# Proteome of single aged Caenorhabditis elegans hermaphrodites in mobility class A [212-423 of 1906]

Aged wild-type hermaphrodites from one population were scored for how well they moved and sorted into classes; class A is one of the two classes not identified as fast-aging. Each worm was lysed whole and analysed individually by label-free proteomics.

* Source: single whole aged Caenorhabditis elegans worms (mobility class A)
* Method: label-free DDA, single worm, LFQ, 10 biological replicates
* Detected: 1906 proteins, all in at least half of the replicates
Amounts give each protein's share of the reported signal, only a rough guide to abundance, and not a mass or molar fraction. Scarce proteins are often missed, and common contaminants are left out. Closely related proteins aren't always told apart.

gene	protein_name	abundance (%)	found_in
rpl-5	Large ribosomal subunit protein uL18	0.086	10/10
prdx-3	Probable peroxiredoxin prdx-3	0.085	10/10
rpl-28	Large ribosomal subunit protein eL28	0.085	10/10
rps-13	Small ribosomal subunit protein uS15	0.085	10/10
asp-6	Aspartic protease 6	0.084	10/10
rps-26	Small ribosomal subunit protein eS26	0.084	10/10
rpl-23A.2	Large ribosomal subunit protein uL23B	0.084	10/10
rps-9	Small ribosomal subunit protein uS4	0.083	10/10
unc-27	Troponin I 2	0.083	10/10
CELE_W08E12.7	Peptidase_M24 domain-containing protein	0.083	10/10
pdi-3	Protein disulfide-isomerase	0.082	10/10
ifb-1	Intermediate filament protein ifb-1	0.081	10/10
pdi-1	Protein disulfide-isomerase 1	0.081	10/10
rpl-9	Large ribosomal subunit protein uL6	0.081	10/10
rps-29	40S ribosomal protein S29	0.08	10/10
dct-16	DAF-16/FOXO Controlled, germline Tumor affecting	0.08	10/10
C27B7.9	INSulin related	0.08	10/10
spp-5	Saposin B-type domain-containing protein	0.079	10/10
CELE_F53H4.2	DUF19 domain-containing protein	0.078	9/10
C08A9.10	DUF19 domain-containing protein	0.078	10/10
cey-2	CSD domain-containing protein	0.078	10/10
CELE_F40F8.5	Expressed conserved protein	0.078	10/10
pab-1	Polyadenylate-binding protein	0.077	10/10
tpi-1	Triosephosphate isomerase	0.077	10/10
mig-6	Papilin	0.077	10/10
hsp-60	Chaperonin homolog Hsp-60, mitochondrial	0.076	10/10
CELE_Y71H2B.4	Lipoprotein	0.076	10/10
nol-56	Nucleolar protein 56	0.076	10/10
gst-24	Glutathione S-Transferase	0.075	10/10
clik-1	CaLponIn-liKe proteins	0.075	10/10
spp-10	SaPosin-like Protein family	0.074	10/10
gst-1	Glutathione S-transferase P	0.074	10/10
let-2	Collagen alpha-2(IV) chain	0.074	10/10
mua-6	Intermediate filament protein ifa-2	0.073	10/10
rps-19	Small ribosomal subunit protein eS19	0.073	10/10
rpl-10a	Large ribosomal subunit protein uL1	0.073	10/10
pdi-2	Protein disulfide-isomerase 2	0.073	10/10
rpl-3	Large ribosomal subunit protein uL3	0.073	10/10
C53B7.2	TIL domain-containing protein	0.072	10/10
cgh-1	ATP-dependent RNA helicase cgh-1	0.072	10/10
CELE_T28A11.2	DUF19 domain-containing protein	0.07	10/10
rps-24	40S ribosomal protein S24	0.07	10/10
cyn-3	Peptidyl-prolyl cis-trans isomerase 3	0.069	10/10
icd-2	Nascent polypeptide-associated complex subunit alpha	0.069	10/10
rpl-19	Large ribosomal subunit protein eL19	0.069	10/10
nucl-1	Nucleolin homolog 1	0.069	10/10
tnt-2	TropoNin T	0.068	10/10
acer-1	Acetyl-CoA deacylase	0.068	10/10
rpl-35A	Large ribosomal subunit protein eL33	0.068	10/10
F53E2.2	Actin-depolymerizing factor 1, isoforms a/b	0.067	10/10
rpl-30	Ribosomal_L7Ae domain-containing protein	0.067	10/10
CELE_K07A1.6	TIL domain-containing protein	0.067	10/10
CELE_Y53H1B.2	Slit-like 3 protein	0.067	10/10
tbh-1	Tyramine beta-hydroxylase	0.067	10/10
col-184	Col_cuticle_N domain-containing protein	0.066	10/10
CELE_F57C2.5	Adipocyte plasma membrane-associated protein	0.066	9/10
nap-1	Nucleosome Assembly Protein	0.066	10/10
ttr-18	TransThyretin-Related family domain	0.065	10/10
alh-8	Probable methylmalonate-semialdehyde/malonate-semialdehyde dehydrogenase [acylating], mitochondrial	0.065	10/10
nol-58	Nop domain-containing protein	0.065	10/10
hsp-4	Endoplasmic reticulum chaperone BiP homolog	0.064	10/10
ttr-44	TransThyretin-Related family domain	0.064	10/10
rps-22	Ribosomal Protein, Small subunit	0.063	10/10
cyn-1	Peptidyl-prolyl cis-trans isomerase 1	0.063	10/10
icd-1	Transcription factor BTF3 homolog	0.063	10/10
nex-3	Annexin	0.063	10/10
CELE_T12D8.5	Secreted protein	0.062	10/10
rmd-2	TPR_REGION domain-containing protein	0.062	10/10
ril-1	RNAi-Induced Longevity	0.062	10/10
rpl-37A	Large ribosomal subunit protein eL43	0.062	10/10
hsp-3	Heat shock 70 kDa protein C	0.061	10/10
lfi-1	Lin-5 (Five) Interacting protein	0.061	10/10
sod-1	Superoxide dismutase [Cu-Zn]	0.061	10/10
C35B1.5	Thioredoxin domain-containing protein	0.06	10/10
rps-28	Small ribosomal subunit protein eS28	0.06	10/10
ifb-2	Intermediate filament protein ifb-2	0.06	10/10
rpl-22	Large ribosomal subunit protein eL22	0.06	10/10
eat-6	Sodium/potassium-transporting ATPase subunit alpha	0.059	10/10
B0495.7	Putative endoplasmic reticulum metallopeptidase 1-A	0.059	10/10
rpl-13	Large ribosomal subunit protein eL13	0.059	10/10
lec-6	Galectin	0.059	10/10
ucr-2.2	Peptidase_M16 domain-containing protein	0.058	10/10
ifc-2	Intermediate filament protein ifc-2	0.058	10/10
Y37D8A.2	Putative phospholipase B-like 1	0.058	10/10
oatr-1	Probable ornithine aminotransferase, mitochondrial	0.058	10/10
tep-1	TEP (ThiolEster containing Protein)	0.057	10/10
fkb-2	Peptidylprolyl isomerase	0.057	10/10
gpx-2	Glutathione peroxidase 2	0.056	10/10
R53.4	Putative ATP synthase subunit f, mitochondrial	0.056	10/10
fln-1	Calponin-homology (CH) domain-containing protein	0.056	10/10
cyn-5	Peptidyl-prolyl cis-trans isomerase 5	0.055	10/10
ssp-10/ssp-19	Sperm-specific class P protein 10	0.055	10/10
pud-2.1	Protein Up-regulated in Daf-2(Gf)	0.055	10/10
CELE_K08D12.3	CCHC-type domain-containing protein	0.054	10/10
asb-2	ATP synthase F(0) complex subunit B2, mitochondrial	0.054	10/10
rpl-26	Large ribosomal subunit protein uL24	0.054	10/10
CELE_ZK856.7	Secreted protein	0.054	10/10
tbb-1	Tubulin beta chain	0.054	9/10
syd-2	Liprin-alpha	0.054	7/10
rpl-13A	Large ribosomal subunit protein uL13	0.054	10/10
sams-1	Probable S-adenosylmethionine synthase 1	0.053	10/10
rpl-23	Large ribosomal subunit protein uL14	0.053	10/10
rpl-15	Large ribosomal subunit protein eL15	0.053	10/10
ech-6	Probable enoyl-CoA hydratase, mitochondrial	0.053	10/10
ZC434.8	Probable arginine kinase ZC434.8	0.053	10/10
C44B7.5	Uncharacterized protein C44B7.5	0.053	10/10
rpl-24	Large ribosomal subunit protein eL24	0.053	10/10
CELE_W01F3.2	Uncharacterized protein	0.053	10/10
fipr-21	FIP (Fungus-Induced Protein) Related	0.053	7/10
CELE_F55H12.4	DB domain-containing protein	0.052	10/10
unc-60	Actin-depolymerizing factor 2, isoform c	0.052	10/10
ucr-1	Cytochrome b-c1 complex subunit 1, mitochondrial	0.052	10/10
spp-14	Saposin B-type domain-containing protein	0.052	10/10
rpl-18A	Large ribosomal subunit protein eL20	0.052	10/10
car-1	Protein LSM14 homolog car-1	0.052	10/10
cdc-48.2	Transitional endoplasmic reticulum ATPase homolog 2	0.052	10/10
pyk-1	Pyruvate kinase	0.052	10/10
vha-16	V-type proton ATPase subunit	0.051	10/10
cox-5b	Cytochrome OXidase assembly protein	0.05	10/10
cox-6c	COX6C domain-containing protein	0.05	10/10
alh-9	Putative aldehyde dehydrogenase family 7 member A1 homolog	0.05	10/10
CELE_Y22D7AL.10	10 kDa chaperonin	0.05	10/10
hsp-6	Heat shock protein hsp-6	0.049	10/10
ttr-5	Transthyretin-like protein 5	0.049	10/10
cey-4	CSD domain-containing protein	0.049	10/10
CELE_W10C8.5	Arginine kinase	0.049	10/10
pck-1	Phosphoenolpyruvate carboxykinase (GTP)	0.049	10/10
rps-30	40S ribosomal protein S30	0.049	10/10
ddo-3	D-aspartate oxidase 3	0.049	10/10
CELE_Y32F6A.5	Retinoid-inducible serine carboxypeptidase	0.048	10/10
fars-3	Phenylalanine--tRNA ligase beta subunit	0.048	10/10
glh-1	ATP-dependent RNA helicase glh-1	0.048	10/10
hpo-18	ATP synthase subunit epsilon, mitochondrial	0.048	10/10
vha-2	V-type proton ATPase 16 kDa proteolipid subunit c 3	0.047	9/10
gdi-1	Rab GDP dissociation inhibitor	0.047	10/10
inf-1	Eukaryotic initiation factor 4A	0.047	10/10
bckd-1A	2-oxoisovalerate dehydrogenase subunit alpha, mitochondrial	0.047	10/10
rab-6.1	Ras-related protein rab-6.1	0.046	10/10
phb-2	Mitochondrial prohibitin complex protein 2	0.046	10/10
asg-2	Probable ATP synthase subunit g 2, mitochondrial	0.046	10/10
aldo-1	Fructose-bisphosphate aldolase 1	0.046	10/10
C25E10.8	TIL domain-containing protein	0.046	10/10
lgmn-1	Legumain	0.046	10/10
CELE_F55B11.3	DUF19 domain-containing protein	0.045	10/10
ech-1.2	Enoyl-CoA Hydratase	0.045	10/10
F27D4.1	Probable electron transfer flavoprotein subunit alpha, mitochondrial	0.045	10/10
chc-1	Probable clathrin heavy chain 1	0.045	10/10
mup-2	Troponin T	0.045	10/10
trap-4	Signal sequence receptor subunit delta	0.045	10/10
pud-1.2	PUD1_2 domain-containing protein	0.045	7/10
hel-1	Spliceosome RNA helicase DDX39B homolog	0.045	10/10
pho-14	Intestinal acid PHOsphatase	0.044	10/10
ran-1	GTP-binding nuclear protein ran-1	0.044	10/10
CELE_Y105C5A.8	DUF19 domain-containing protein	0.044	10/10
uba-1	UBA_e1_C domain-containing protein	0.044	10/10
kdp-1	KASH (Klarsicht/ANC-1/Syne Homology) Domain Protein	0.044	10/10
tag-18	Uncharacterized protein	0.044	10/10
mel-32	Serine hydroxymethyltransferase	0.043	10/10
hsp-43	SHSP domain-containing protein	0.043	10/10
fip-5	Fungus-Induced Protein	0.043	9/10
heh-1	Putative protein heh-1	0.043	10/10
vha-15	Probable V-type proton ATPase subunit H 2	0.043	10/10
CELE_Y43F8B.1	MIF4G domain-containing protein	0.043	10/10
nas-11	Zinc metalloproteinase nas-11	0.042	10/10
dld-1	Dihydrolipoyl dehydrogenase, mitochondrial	0.042	10/10
hsp-25	SHSP domain-containing protein	0.041	10/10
rps-27A	Ubiquitin-like protein 1-ribosomal protein eS31 fusion protein	0.041	10/10
got-2.2	Aspartate aminotransferase	0.041	10/10
gta-1	Probable 4-aminobutyrate aminotransferase, mitochondrial	0.041	10/10
oig-2	Ig-like domain-containing protein	0.041	10/10
4D656	Endoplasmic reticulum transmembrane protein	0.041	10/10
smo-1	Small ubiquitin-related modifier	0.041	10/10
CELE_ZC247.1	63 kDa sperm flagellar membrane protein	0.041	10/10
ifa-1	Intermediate filament protein ifa-1	0.041	10/10
acaa-2	ACetyl-CoA Acyltransferase 2 homolog	0.04	10/10
pqn-22	ZM domain-containing protein	0.04	10/10
F58F12.1	ATP synthase subunit delta, mitochondrial	0.04	10/10
cox-5A	Cytochrome c oxidase subunit 5A, mitochondrial	0.04	10/10
elo-1	Long chain fatty acid elongase 1	0.04	10/10
daf-41	Co-chaperone protein daf-41	0.04	10/10
clec-146	C-type lectin domain-containing protein	0.04	10/10
CELE_F17E9.4	TransThyretin-Related family domain	0.04	10/10
C39E9.8	DUF19 domain-containing protein	0.04	10/10
sca-1	Calcium-transporting ATPase	0.04	10/10
pyp-1	Inorganic pyrophosphatase 1	0.04	10/10
unc-44	AO66 ankyrin	0.04	10/10
dhs-28	SCP2 domain-containing protein	0.04	10/10
gpdh-2	Probable glycerol-3-phosphate dehydrogenase 2	0.04	10/10
sto-1	Stomatin-1	0.04	10/10
eif-6	Eukaryotic translation initiation factor 6	0.039	10/10
plin-1	Perilipin-1 homolog	0.039	10/10
spp-2	Saposin B-type domain-containing protein	0.039	10/10
pqn-24	Prion-like-(Q/N-rich)-domain-bearing protein	0.039	10/10
dars-1	Aspartate--tRNA ligase, cytoplasmic	0.039	10/10
ola-1	Obg-like ATPase 1	0.039	10/10
ins-7	Insulin-like peptide 7	0.039	10/10
czw-1	Centromere/kinetochore protein zw10 homolog	0.039	10/10
qdpr-1	Quinoid DihydroPteridine Reductase	0.039	9/10
kat-1	Acetyl-CoA acetyltransferase homolog, mitochondrial	0.039	10/10
vha-11	V-type proton ATPase subunit C	0.039	10/10
gtbp-1	Ras GTPase-activating protein-binding protein gtbp-1	0.038	10/10
ttr-59	TransThyretin-Related family domain	0.038	10/10
gst-36	Probable glutathione S-transferase gst-36	0.038	10/10
rsp-3	Probable splicing factor, arginine/serine-rich 3	0.038	10/10
tkt-1	Transket_pyr domain-containing protein	0.038	10/10
CELE_ZK1055.7	Protein F37C4.5	0.038	10/10
dlat-1	Dihydrolipoyllysine-residue acetyltransferase component of pyruvate dehydrogenase complex, mitochondrial	0.038	10/10
sars-1	Probable serine--tRNA ligase, cytoplasmic	0.038	10/10
ctc-2	Cytochrome c oxidase subunit 2	0.038	10/10
hadb-1	Probable 3-ketoacyl-CoA thiolase	0.038	10/10
CELE_ZK822.2	DUF148 domain-containing protein	0.037	10/10
C23G10.2	RutC family protein C23G10.2	0.037	10/10